Equus caballus DHRS7B (dehydrogenase/reductase (SDR family) member 7B)

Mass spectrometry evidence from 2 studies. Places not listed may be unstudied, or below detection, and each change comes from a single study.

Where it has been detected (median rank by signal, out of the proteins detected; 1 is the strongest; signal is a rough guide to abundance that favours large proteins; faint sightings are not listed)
- left ventricle	#830 of 4500 (1 study)
- left atrium	#880 of 4500 (1 study)
- right ventricle	#940 of 4600 (1 study)
- right atrium	#1300 of 4800 (1 study)
- superficial digital flexor tendon	#2900 of 4600 (1 study)